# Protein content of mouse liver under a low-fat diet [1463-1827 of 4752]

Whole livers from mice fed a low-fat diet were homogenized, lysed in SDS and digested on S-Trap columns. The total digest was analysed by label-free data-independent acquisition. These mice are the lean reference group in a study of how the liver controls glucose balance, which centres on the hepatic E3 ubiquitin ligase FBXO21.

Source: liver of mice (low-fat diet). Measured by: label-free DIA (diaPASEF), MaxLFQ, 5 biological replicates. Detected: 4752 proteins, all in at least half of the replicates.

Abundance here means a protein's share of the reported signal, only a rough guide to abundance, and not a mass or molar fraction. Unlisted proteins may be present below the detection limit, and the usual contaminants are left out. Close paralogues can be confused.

| symbol | protein | share (ppm) | seen in |
| --- | --- | --- | --- |
| Ppp2ca | Serine/threonine-protein phosphatase 2A catalytic subunit alpha isoform | 87 | 5/5 |
| Dhx15 | ATP-dependent RNA helicase DHX15 | 87 | 5/5 |
| Rras | Ras-related protein R-Ras | 87 | 5/5 |
| Nfs1 | Cysteine desulfurase | 87 | 5/5 |
| Erlin2 | Erlin-2 | 87 | 5/5 |
| Nudc | Nuclear migration protein nudC | 87 | 5/5 |
| Tmem256 | Transmembrane protein 256 | 87 | 5/5 |
| Otub1 | Ubiquitin thioesterase OTUB1 | 87 | 5/5 |
| Plaa | Phospholipase A-2-activating protein | 87 | 5/5 |
| Ecpas | Proteasome adapter and scaffold protein ECM29 | 87 | 5/5 |
| Larp1 | La-related protein 1 | 87 | 5/5 |
| Itih4 | Inter alpha-trypsin inhibitor, heavy chain 4 | 87 | 5/5 |
| Dcps | m7GpppX diphosphatase | 87 | 5/5 |
| Araf | Serine/threonine-protein kinase A-Raf | 87 | 5/5 |
| Txnrd2 | Thioredoxin reductase 2, mitochondrial | 86 | 5/5 |
| Ciapin1 | Anamorsin | 86 | 5/5 |
| Pir | Pirin | 86 | 5/5 |
| Lman2 | Vesicular integral-membrane protein VIP36 | 86 | 5/5 |
| Eif4a3 | Eukaryotic initiation factor 4A-III | 86 | 5/5 |
| Gale | UDP-glucose 4-epimerase | 86 | 5/5 |
| Tsnax | Translin-associated protein X | 86 | 5/5 |
| Rps12 | Small ribosomal subunit protein eS12 | 86 | 5/5 |
| Ndufa11 | NADH dehydrogenase [ubiquinone] 1 alpha subcomplex subunit 11 | 86 | 5/5 |
| Naxd | ATP-dependent (S)-NAD(P)H-hydrate dehydratase | 86 | 5/5 |
| Capns1 | Calpain small subunit 1 | 86 | 5/5 |
| Tpp2 | Tripeptidyl-peptidase 2 | 86 | 5/5 |
| Osgep | N(6)-L-threonylcarbamoyladenine synthase | 86 | 5/5 |
| Ccdc47 | PAT complex subunit CCDC47 | 85 | 5/5 |
| Gpd1l | Glycerol-3-phosphate dehydrogenase 1-like protein | 85 | 5/5 |
| Sf3b1 | Splicing factor 3B subunit 1 | 85 | 5/5 |
| Eif3b | Eukaryotic translation initiation factor 3 subunit B | 85 | 5/5 |
| Serpina6 | Corticosteroid-binding globulin | 85 | 5/5 |
| Dhcr24 | Delta(24)-sterol reductase | 85 | 5/5 |
| Srsf10 | Serine/arginine-rich splicing factor 10 | 85 | 5/5 |
| Adsl | Adenylosuccinate lyase | 85 | 5/5 |
| Mtch1 | Mitochondrial carrier homolog 1 | 85 | 5/5 |
| Dusp3 | Dual specificity protein phosphatase 3 | 85 | 5/5 |
| Slc25a22 | Mitochondrial glutamate carrier 1 | 85 | 5/5 |
| Prodh2 | Hydroxyproline dehydrogenase | 85 | 5/5 |
| Pigr | Polymeric immunoglobulin receptor | 85 | 5/5 |
| Hsph1 | Heat shock protein 105 kDa | 84 | 5/5 |
| Cope | Coatomer subunit epsilon | 84 | 5/5 |
| Plbd1 | Phospholipase B-like 1 | 84 | 5/5 |
| Dpp7 | Dipeptidyl peptidase 2 | 84 | 5/5 |
| Nudt19 | Acyl-coenzyme A diphosphatase NUDT19 | 84 | 5/5 |
| Dtx3l | E3 ubiquitin-protein ligase DTX3L | 84 | 5/5 |
| Apoa4 | Apolipoprotein A-IV | 84 | 5/5 |
| Amt | Aminomethyltransferase, mitochondrial | 84 | 5/5 |
| Lars1 | Leucine--tRNA ligase, cytoplasmic | 83 | 5/5 |
| Clpx | ATP-dependent clpX-like chaperone, mitochondrial | 83 | 5/5 |
| Eftud2 | 116 kDa U5 small nuclear ribonucleoprotein component | 83 | 5/5 |
| Ece1 | Endothelin-converting enzyme 1 | 83 | 5/5 |
| Akr1b8 | Aldose reductase-related protein 2 | 83 | 5/5 |
| Tiprl | TIP41-like protein | 83 | 5/5 |
| Dcun1d1 | DCN1-like protein 1 | 83 | 5/5 |
| Ldah | Lipid droplet-associated hydrolase | 83 | 5/5 |
| Galt | Galactose-1-phosphate uridylyltransferase | 83 | 5/5 |
| Mapk14 | Mitogen-activated protein kinase 14 | 83 | 5/5 |
| Snrpd2 | Small nuclear ribonucleoprotein Sm D2 | 83 | 5/5 |
| Rbbp9 | Serine hydrolase RBBP9 | 82 | 5/5 |
| Eif1ax | Eukaryotic translation initiation factor 1A, X-chromosomal | 82 | 5/5 |
| Mug2 | Murinoglobulin-2 | 82 | 5/5 |
| Abcb10 | ATP-binding cassette sub-family B member 10, mitochondrial | 82 | 5/5 |
| Pafah1b2 | Platelet-activating factor acetylhydrolase IB subunit alpha2 | 82 | 5/5 |
| Rpl36 | Large ribosomal subunit protein eL36 | 82 | 5/5 |
| Eif3j1/Eif3j2 | Eukaryotic translation initiation factor 3 subunit J-A | 82 | 5/5 |
| Cox20 | Cytochrome c oxidase assembly protein COX20, mitochondrial | 82 | 5/5 |
| Uap1 | UDP-N-acetylhexosamine pyrophosphorylase | 82 | 5/5 |
| Gm20547 | Complement C2 | 82 | 5/5 |
| Eif4g2 | Eukaryotic translation initiation factor 4 gamma 2 | 82 | 5/5 |
| Rars1 | Arginine--tRNA ligase, cytoplasmic | 82 | 5/5 |
| Khdrbs1 | KH domain-containing, RNA-binding, signal transduction-associated protein 1 | 82 | 5/5 |
| Eif2s2 | Eukaryotic translation initiation factor 2 subunit 2 | 81 | 5/5 |
| Nup155 | Nuclear pore complex protein Nup155 | 81 | 5/5 |
| Uba2 | SUMO-activating enzyme subunit 2 | 81 | 5/5 |
| Sf3a3 | Splicing factor 3A subunit 3 | 81 | 5/5 |
| Prkaa2 | 5'-AMP-activated protein kinase catalytic subunit alpha-2 | 81 | 5/5 |
| Irgm1 | Immunity-related GTPase family M protein 1 | 81 | 5/5 |
| Cpped1 | Serine/threonine-protein phosphatase CPPED1 | 81 | 5/5 |
| Ppt1 | Palmitoyl-protein thioesterase 1 | 81 | 5/5 |
| Cd302 | CD302 antigen | 81 | 5/5 |
| Rtcb | RNA-splicing ligase RtcB homolog | 81 | 5/5 |
| Eif3k | Eukaryotic translation initiation factor 3 subunit K | 80 | 5/5 |
| Psmb8 | Proteasome subunit beta type-8 | 80 | 5/5 |
| Mov10 | Putative helicase MOV-10 | 80 | 5/5 |
| Thnsl2 | Threonine synthase-like 2 | 80 | 5/5 |
| Man1a1 | Mannosyl-oligosaccharide 1,2-alpha-mannosidase IA | 80 | 5/5 |
| Serpinb1a | Leukocyte elastase inhibitor A | 80 | 5/5 |
| Prxl2a | Peroxiredoxin-like 2A | 80 | 5/5 |
| Mrpl19 | Large ribosomal subunit protein bL19m | 80 | 5/5 |
| Gosr2 | Golgi SNAP receptor complex member 2 | 80 | 5/5 |
| Adi1 | Acireductone dioxygenase | 80 | 5/5 |
| Dnajc3 | DnaJ homolog subfamily C member 3 | 80 | 5/5 |
| Vps29 | Vacuolar protein sorting-associated protein 29 | 80 | 5/5 |
| Npepl1 | Probable aminopeptidase NPEPL1 | 79 | 5/5 |
| Mrpl28 | Large ribosomal subunit protein bL28m | 79 | 5/5 |
| Itih2 | Inter-alpha-trypsin inhibitor heavy chain H2 | 79 | 5/5 |
| Scpep1 | Retinoid-inducible serine carboxypeptidase | 79 | 5/5 |
| Srp72 | Signal recognition particle subunit SRP72 | 79 | 5/5 |
| Nf2 | Merlin | 79 | 3/5 |
| Cdk5rap3 | CDK5 regulatory subunit-associated protein 3 | 79 | 5/5 |
| Cops2 | COP9 signalosome complex subunit 2 | 79 | 5/5 |
| Casp8 | Caspase-8 | 79 | 5/5 |
| Man2a1 | Alpha-mannosidase 2 | 79 | 5/5 |
| Skic2 | Superkiller complex protein 2 | 79 | 5/5 |
| H1-5 | Histone H1.5 | 78 | 5/5 |
| Mrps5 | Small ribosomal subunit protein uS5m | 78 | 5/5 |
| Cyp4f15 |  | 78 | 5/5 |
| Eloc | Elongin-C | 78 | 5/5 |
| Ostf1 | Osteoclast-stimulating factor 1 | 78 | 5/5 |
| Copg2 | Coatomer subunit gamma-2 | 78 | 5/5 |
| Sdsl | Serine dehydratase-like | 78 | 5/5 |
| Stom | Stomatin | 78 | 5/5 |
| Asph | Aspartyl/asparaginyl beta-hydroxylase | 78 | 5/5 |
| Mkln1 | Muskelin | 78 | 4/5 |
| Vars2 | Valine--tRNA ligase, mitochondrial | 78 | 5/5 |
| Cars1 | Cysteine--tRNA ligase, cytoplasmic | 78 | 5/5 |
| Mrpl40 | Large ribosomal subunit protein mL40 | 77 | 5/5 |
| Acot12 | Acetyl-coenzyme A thioesterase | 77 | 5/5 |
| A1cf | APOBEC1 complementation factor | 77 | 5/5 |
| Babam2 | BRISC and BRCA1-A complex member 2 | 77 | 5/5 |
| Iars1 | Isoleucine--tRNA ligase, cytoplasmic | 77 | 5/5 |
| Mrps31 | Small ribosomal subunit protein mS31 | 77 | 5/5 |
| Kcmf1 | E3 ubiquitin-protein ligase KCMF1 | 77 | 5/5 |
| Cnn3 | Calponin-3 | 77 | 5/5 |
| Rab17 | Ras-related protein Rab-17 | 77 | 5/5 |
| Epn1 | Epsin-1 | 76 | 5/5 |
| Dpm1 | Dolichol-phosphate mannosyltransferase subunit 1 | 76 | 5/5 |
| Atp6v1e1 | V-type proton ATPase subunit E 1 | 76 | 5/5 |
| Tmed7 | Transmembrane emp24 domain-containing protein 7 | 76 | 5/5 |
| Rabggta | Geranylgeranyl transferase type-2 subunit alpha | 76 | 5/5 |
| Stim1 | Stromal interaction molecule 1 | 76 | 5/5 |
| Fahd2a | Oxaloacetate tautomerase Fahd2a, mitochondrial | 76 | 5/5 |
| Hpx | Hemopexin | 76 | 5/5 |
| Hypk | Huntingtin-interacting protein K | 76 | 5/5 |
| Ipo7 | Importin-7 | 76 | 5/5 |
| Atp6v1f | V-type proton ATPase subunit F | 76 | 5/5 |
| Tmem30a | Cell cycle control protein 50A | 76 | 5/5 |
| Dhrs7l | Dehydrogenase/reductase 7 like 1 | 75 | 5/5 |
| Mbl2 | Mannose-binding protein C | 75 | 5/5 |
| Bola1 | BolA-like protein 1 | 75 | 5/5 |
| Kpna4 | Importin subunit alpha-3 | 75 | 5/5 |
| Hars1 | Histidine--tRNA ligase, cytoplasmic | 75 | 5/5 |
| Apoc1 | Apolipoprotein C-I | 75 | 5/5 |
| Dnajb11 | DnaJ homolog subfamily B member 11 | 75 | 5/5 |
| Ube4a | Ubiquitin conjugation factor E4 | 75 | 5/5 |
| Kng1 | Kininogen 1 | 75 | 5/5 |
| Capn2 | Calpain-2 catalytic subunit | 75 | 5/5 |
| Rps27 | 40S ribosomal protein S27 | 75 | 5/5 |
| Chtop | Chromatin target of PRMT1 | 74 | 5/5 |
| Snap47 | Synaptosomal-associated protein 47 | 74 | 5/5 |
| Gne |  | 74 | 5/5 |
| Vac14 | Protein VAC14 homolog | 74 | 5/5 |
| Ppp1cb | Serine/threonine-protein phosphatase PP1-beta catalytic subunit | 74 | 5/5 |
| Gar1 | H/ACA ribonucleoprotein complex subunit 1 | 74 | 5/5 |
| Dap3 | Small ribosomal subunit protein mS29 | 74 | 5/5 |
| Gspt2 | Eukaryotic peptide chain release factor GTP-binding subunit ERF3B | 74 | 5/5 |
| Slirp | SRA stem-loop-interacting RNA-binding protein, mitochondrial | 74 | 5/5 |
| Tmem33 | Transmembrane protein 33 | 73 | 5/5 |
| Dtd2 | D-aminoacyl-tRNA deacylase 2 | 73 | 5/5 |
| Gmppa | Mannose-1-phosphate guanylyltransferase regulatory subunit alpha | 73 | 5/5 |
| Coro1a | Coronin-1A | 73 | 5/5 |
| Rnpep | Aminopeptidase B | 73 | 5/5 |
| Cd36 | Platelet glycoprotein 4 | 73 | 5/5 |
| Gnb2 | Guanine nucleotide-binding protein G(I)/G(S)/G(T) subunit beta-2 | 73 | 5/5 |
| Irgm2 | Immunity-related GTPase family M protein 2 | 72 | 4/5 |
| Sf3b3 | Splicing factor 3B subunit 3 | 72 | 5/5 |
| Txndc17 | Thioredoxin domain-containing protein 17 | 72 | 5/5 |
| Slc25a21 | Mitochondrial 2-oxodicarboxylate carrier | 72 | 5/5 |
| Tra2b | Transformer-2 protein homolog beta | 72 | 5/5 |
| Ptpmt1 | Phosphatidylglycerophosphatase and protein-tyrosine phosphatase 1 | 72 | 5/5 |
| Iqgap1 | Ras GTPase-activating-like protein IQGAP1 | 72 | 5/5 |
| Carhsp1 | Calcium-regulated heat stable protein 1 | 72 | 5/5 |
| Arf6 | ADP-ribosylation factor 6 | 72 | 5/5 |
| Baiap2l1 | BAR/IMD domain-containing adapter protein 2-like 1 | 72 | 5/5 |
| Tpd52l2 | Tumor protein D54 | 72 | 5/5 |
| Cpq | Carboxypeptidase Q | 71 | 5/5 |
| H2-D1 | H-2 class I histocompatibility antigen, D-B alpha chain | 71 | 5/5 |
| Cept1 | Choline/ethanolaminephosphotransferase 1 | 71 | 5/5 |
| Rab9a | Ras-related protein Rab-9A | 71 | 5/5 |
| Ctsa | Lysosomal protective protein | 71 | 5/5 |
| Acsf3 | Malonate--CoA ligase ACSF3, mitochondrial | 71 | 5/5 |
| Nanp | N-acylneuraminate-9-phosphatase | 71 | 5/5 |
| Akr1b1 | Aldo-keto reductase family 1 member B1 | 71 | 5/5 |
| Hsbp1 | Heat shock factor-binding protein 1 | 71 | 5/5 |
| Impa1 | Inositol-1-monophosphatase | 71 | 5/5 |
| Trim28 | Transcription intermediary factor 1-beta | 71 | 5/5 |
| Slc25a4 | ADP/ATP translocase 1 | 71 | 5/5 |
| Ctsc | Dipeptidyl peptidase 1 | 71 | 5/5 |
| Septin7 | Septin-7 | 70 | 5/5 |
| Eif3h | Eukaryotic translation initiation factor 3 subunit H | 70 | 5/5 |
| Eif1 | Eukaryotic translation initiation factor 1 | 70 | 5/5 |
| Tpd52 | Tumor protein D52 | 70 | 5/5 |
| Inhca | Inhibitor of carbonic anhydrase | 70 | 5/5 |
| Ddx6 | Probable ATP-dependent RNA helicase DDX6 | 70 | 5/5 |
| Csk | Tyrosine-protein kinase CSK | 70 | 5/5 |
| Fads1 | Acyl-CoA (8-3)-desaturase | 70 | 5/5 |
| Aspg | 60 kDa lysophospholipase | 70 | 5/5 |
| Pgghg | Protein-glucosylgalactosylhydroxylysine glucosidase | 70 | 5/5 |
| Stt3b | Dolichyl-diphosphooligosaccharide--protein glycosyltransferase subunit STT3B | 70 | 5/5 |
| Ewsr1 | RNA-binding protein EWS | 70 | 5/5 |
| Rwdd1 | RWD domain-containing protein 1 | 70 | 5/5 |
| Trabd | TraB domain-containing protein | 70 | 5/5 |
| Emc2 | ER membrane protein complex subunit 2 | 69 | 5/5 |
| Psmd9 | 26S proteasome non-ATPase regulatory subunit 9 | 69 | 5/5 |
| Rps6ka3 | Ribosomal protein S6 kinase alpha-3 | 69 | 5/5 |
| Tomm7 | Mitochondrial import receptor subunit TOM7 homolog | 69 | 5/5 |
| Acss3 | Acyl-CoA synthetase short-chain family member 3, mitochondrial | 69 | 5/5 |
| Nans | N-acetylneuraminate-9-phosphate synthase | 69 | 5/5 |
| Pfkl | ATP-dependent 6-phosphofructokinase, liver type | 69 | 5/5 |
| Cyp4a12b | Cytochrome P450 4A12B | 69 | 5/5 |
| Ndufb11 | NADH dehydrogenase [ubiquinone] 1 beta subcomplex subunit 11, mitochondrial | 69 | 5/5 |
| Erp29 | Endoplasmic reticulum resident protein 29 | 69 | 5/5 |
| Capza1 |  | 68 | 5/5 |
| Cradd | Death domain-containing protein CRADD | 68 | 5/5 |
| Sat2 | Thialysine N-epsilon-acetyltransferase | 68 | 5/5 |
| C2cd2 | C2 domain-containing protein 2 | 68 | 5/5 |
| Rer1 | Protein RER1 | 68 | 5/5 |
| Pex14 | Peroxisomal membrane protein PEX14 | 68 | 5/5 |
| Sirt3 | NAD-dependent protein deacetylase sirtuin-3 | 68 | 5/5 |
| Abhd12 | Lysophosphatidylserine lipase ABHD12 | 68 | 5/5 |
| C8g | Complement component C8 gamma chain | 68 | 5/5 |
| Pex6 | Peroxisomal ATPase PEX6 | 68 | 5/5 |
| Sbds | Ribosome maturation protein SBDS | 68 | 5/5 |
| Gfer | FAD-linked sulfhydryl oxidase ALR | 68 | 5/5 |
| Gps1 | COP9 signalosome complex subunit 1 | 68 | 5/5 |
| Etf1 | Eukaryotic peptide chain release factor subunit 1 | 67 | 5/5 |
| Pdlim1 | PDZ and LIM domain protein 1 | 67 | 5/5 |
| Gusb | Beta-glucuronidase | 67 | 5/5 |
| Ilk | Scaffold protein ILK | 67 | 5/5 |
| Sdhaf2 | Succinate dehydrogenase assembly factor 2, mitochondrial | 67 | 5/5 |
| Ppp2r2a |  | 67 | 5/5 |
| Ctsz | Cathepsin Z | 67 | 5/5 |
| Icam1 | Intercellular adhesion molecule 1 | 67 | 5/5 |
| Cobll1 | Cordon-bleu protein-like 1 | 67 | 5/5 |
| Erp44 | Endoplasmic reticulum resident protein 44 | 67 | 5/5 |
| Elavl1 | ELAV-like protein 1 | 67 | 5/5 |
| Tmem254 | Transmembrane protein 254 | 67 | 5/5 |
| Tap1 | Antigen peptide transporter 1 | 67 | 5/5 |
| Cltb | Clathrin light chain B | 67 | 5/5 |
| Serpinf1 | Pigment epithelium-derived factor | 67 | 5/5 |
| Mrpl10 | Large ribosomal subunit protein uL10m | 67 | 5/5 |
| Sdr39u1 | Epimerase family protein SDR39U1 | 67 | 5/5 |
| Dnph1 | 5-hydroxymethyl-dUMP N-hydrolase | 66 | 5/5 |
| Pelo | Protein pelota homolog | 66 | 5/5 |
| Plin2 | Perilipin-2 | 66 | 5/5 |
| Cpne1 | Copine-1 | 66 | 5/5 |
| Cttn | Src substrate cortactin | 66 | 5/5 |
| Dctn2 | Dynactin subunit 2 | 66 | 5/5 |
| Gsdmd | Gasdermin-D | 66 | 5/5 |
| Srr | Serine racemase | 66 | 5/5 |
| Tm9sf3 | Transmembrane 9 superfamily member 3 | 66 | 5/5 |
| Ubqln2 | Ubiquilin-2 | 66 | 5/5 |
| Pycr3 | Pyrroline-5-carboxylate reductase 3 | 66 | 5/5 |
| Ccs | Copper chaperone for superoxide dismutase | 66 | 5/5 |
| Anp32b | Acidic leucine-rich nuclear phosphoprotein 32 family member B | 66 | 5/5 |
| Dbnl | Drebrin-like protein | 66 | 5/5 |
| Lmf2 | Lipase maturation factor 2 | 66 | 5/5 |
| Slc38a3 | Sodium-coupled neutral amino acid transporter 3 | 66 | 5/5 |
| Prkacb | cAMP-dependent protein kinase catalytic subunit beta | 65 | 5/5 |
| Inpp1 | Inositol polyphosphate 1-phosphatase | 65 | 5/5 |
| Mtm1 | Myotubularin | 65 | 5/5 |
| Fam210a | Protein FAM210A | 65 | 5/5 |
| QNG1 | Queuosine 5'-phosphate N-glycosylase/hydrolase | 65 | 5/5 |
| Unc45a | Protein unc-45 homolog A | 65 | 5/5 |
| Pdcd4 | Programmed cell death protein 4 | 65 | 5/5 |
| Fxn | Frataxin, mitochondrial | 65 | 5/5 |
| Pcmtd1 | Protein-L-isoaspartate O-methyltransferase domain-containing protein 1 | 65 | 5/5 |
| Afg2a | ATPase family gene 2 protein homolog A | 65 | 5/5 |
| Ubxn4 | UBX domain-containing protein 4 | 65 | 5/5 |
| Cops5 | COP9 signalosome complex subunit 5 | 65 | 5/5 |
| Samm50 | Sorting and assembly machinery component 50 homolog | 65 | 5/5 |
| Snu13 | NHP2-like protein 1 | 64 | 5/5 |
| Usp14 | Ubiquitin carboxyl-terminal hydrolase 14 | 64 | 5/5 |
| Slc25a25 | Mitochondrial adenyl nucleotide antiporter SLC25A25 | 64 | 5/5 |
| Nln | Neurolysin, mitochondrial | 64 | 5/5 |
| Bcl2l13 | Bcl-2-like protein 13 | 64 | 5/5 |
| Ptpn11 | Tyrosine-protein phosphatase non-receptor type 11 | 64 | 5/5 |
| Stat5b | Signal transducer and activator of transcription 5B | 64 | 5/5 |
| Anp32e | Acidic leucine-rich nuclear phosphoprotein 32 family member E | 64 | 5/5 |
| Nup210 | Nuclear pore membrane glycoprotein 210 | 64 | 5/5 |
| Prcp | Lysosomal Pro-X carboxypeptidase | 64 | 5/5 |
| Tomm22 | Mitochondrial import receptor subunit TOM22 homolog | 64 | 5/5 |
| Hsd17b2 | Estradiol 17-beta-dehydrogenase 2 | 64 | 5/5 |
| Acot2 | Acyl-coenzyme A thioesterase 2, mitochondrial | 64 | 5/5 |
| Cul4a | Cullin-4A | 64 | 5/5 |
| Fam162a | Protein FAM162A | 64 | 5/5 |
| Rab5b | Ras-related protein Rab-5B | 64 | 5/5 |
| Idnk | Probable gluconokinase | 64 | 5/5 |
| Pex3 | Peroxisomal biogenesis factor 3 | 63 | 5/5 |
| Sec63 | Translocation protein SEC63 homolog | 63 | 5/5 |
| Ilvbl | 2-hydroxyacyl-CoA lyase 2 | 63 | 5/5 |
| Rbm39 | RNA-binding protein 39 | 63 | 5/5 |
| Efhd2 |  | 63 | 5/5 |
| Ppp2r5d |  | 63 | 5/5 |
| Eno2 | Gamma-enolase | 63 | 3/5 |
| Vps26a | Vacuolar protein sorting-associated protein 26A | 63 | 5/5 |
| Mapk9 | Mitogen-activated protein kinase 9 | 63 | 5/5 |
| Anxa1 | Annexin A1 | 63 | 5/5 |
| Smc3 | Structural maintenance of chromosomes protein 3 | 63 | 5/5 |
| Rab5a | Ras-related protein Rab-5A | 62 | 5/5 |
| Zmpste24 | CAAX prenyl protease 1 homolog | 62 | 5/5 |
| Acp1 | Low molecular weight phosphotyrosine protein phosphatase | 62 | 5/5 |
| Preb | Guanine nucleotide-exchange factor SEC12 | 62 | 5/5 |
| Soat2 | Sterol O-acyltransferase 2 | 62 | 5/5 |
| Eif3g | Eukaryotic translation initiation factor 3 subunit G | 62 | 5/5 |
| Hnrnpa0 | Heterogeneous nuclear ribonucleoprotein A0 | 62 | 5/5 |
| Flii | Protein flightless-1 homolog | 62 | 5/5 |
| Pex11a | Peroxisomal membrane protein 11A | 62 | 5/5 |
| Fam3c | Protein FAM3C | 62 | 5/5 |
| Map2k3 | Dual specificity mitogen-activated protein kinase kinase 3 | 62 | 5/5 |
| Tmed4 | Transmembrane emp24 domain-containing protein 4 | 62 | 5/5 |
| Kif13b | Kinesin family member 13B | 62 | 5/5 |
| Gsn | Gelsolin | 61 | 5/5 |
| Acnat1 | Acyl-coenzyme A amino acid N-acyltransferase 1 | 61 | 5/5 |
| Ap1m1 | AP-1 complex subunit mu-1 | 61 | 5/5 |
| Cuta | Protein CutA | 61 | 5/5 |
| Ap1g1 | AP-1 complex subunit gamma-1 | 61 | 5/5 |
| Tmem135 | Transmembrane protein 135 | 61 | 5/5 |
| Cyp4a10 | Cytochrome P450 4A10 | 61 | 5/5 |
| Mrpl49 | Large ribosomal subunit protein mL49 | 61 | 5/5 |
| Tjp1 |  | 61 | 5/5 |
| Arhgdib | Rho GDP-dissociation inhibitor 2 | 61 | 5/5 |
| Plg | Plasminogen | 60 | 5/5 |
| Atg3 | Ubiquitin-like-conjugating enzyme ATG3 | 60 | 5/5 |
| Dcakd | Dephospho-CoA kinase domain-containing protein | 60 | 5/5 |
| Spcs2 | Signal peptidase complex subunit 2 | 60 | 5/5 |
| F2 | Prothrombin | 60 | 5/5 |
| Gmpr2 | GMP reductase 2 | 60 | 5/5 |
| Sirt5 | NAD-dependent protein deacylase sirtuin-5, mitochondrial | 60 | 5/5 |
| Gda | Guanine deaminase | 60 | 5/5 |
| Tom1 | Target of Myb1 membrane trafficking protein | 60 | 5/5 |
| Ighg1 | Immunoglobulin heavy constant gamma 1 (G1m marker) | 60 | 5/5 |
| Abcb7 | Iron-sulfur clusters transporter ABCB7, mitochondrial | 60 | 5/5 |
| Qsox2 | Sulfhydryl oxidase 2 | 60 | 5/5 |
| Dpysl2 | Dihydropyrimidinase-related protein 2 | 59 | 5/5 |
| Faf1 | FAS-associated factor 1 | 59 | 5/5 |
| Mars1 | Methionine--tRNA ligase, cytoplasmic | 59 | 5/5 |
| Nudt8 | Mitochondrial coenzyme A diphosphatase NUDT8 | 59 | 5/5 |
| Mrpl55 | Large ribosomal subunit protein mL55 | 59 | 5/5 |
| Parp9 | Protein mono-ADP-ribosyltransferase PARP9 | 59 | 5/5 |
| U2af2 | Splicing factor U2AF 65 kDa subunit | 59 | 5/5 |
| Cisd3 | CDGSH iron sulfur domain 3 | 59 | 5/5 |
| Acot8 | Acyl-coenzyme A thioesterase 8 | 59 | 5/5 |
| FAM120A | Constitutive coactivator of PPAR-gamma-like protein 1 | 59 | 5/5 |
| Lss | Lanosterol synthase | 59 | 5/5 |
| Sf3a2 | Splicing factor 3A subunit 2 | 59 | 5/5 |
| Mboat7 | Membrane-bound acylglycerophosphatidylinositol O-acyltransferase MBOAT7 | 59 | 5/5 |
| Niban1 | Protein Niban 1 | 59 | 5/5 |
| Sepsecs | O-phosphoseryl-tRNA(Sec) selenium transferase | 59 | 5/5 |
| Ndufb7 | NADH dehydrogenase [ubiquinone] 1 beta subcomplex subunit 7 | 59 | 5/5 |
| Adss1 | Adenylosuccinate synthetase isozyme 1 | 59 | 5/5 |
| Mtfr1l | Mitochondrial fission regulator 1-like | 59 | 5/5 |
| Col1a2 | Collagen alpha-2(I) chain | 59 | 5/5 |
| Dlg1 | Disks large homolog 1 | 59 | 5/5 |
| Mia3 | Transport and Golgi organization protein 1 homolog | 58 | 5/5 |
| Crip2 | Cysteine-rich protein 2 | 58 | 5/5 |
| Arpc5 | Actin-related protein 2/3 complex subunit 5 | 58 | 5/5 |
| Maoa | Amine oxidase [flavin-containing] A | 58 | 5/5 |
| Vwa5a | von Willebrand factor A domain-containing protein 5A | 58 | 5/5 |
| Pde3b | cGMP-inhibited 3',5'-cyclic phosphodiesterase 3B | 58 | 5/5 |
| Pts | 6-pyruvoyl tetrahydrobiopterin synthase | 58 | 5/5 |
| Srm | Spermidine synthase | 58 | 5/5 |
| Ube2k | Ubiquitin-conjugating enzyme E2 K | 58 | 5/5 |
| Hnrnpll | Heterogeneous nuclear ribonucleoprotein L-like | 58 | 5/5 |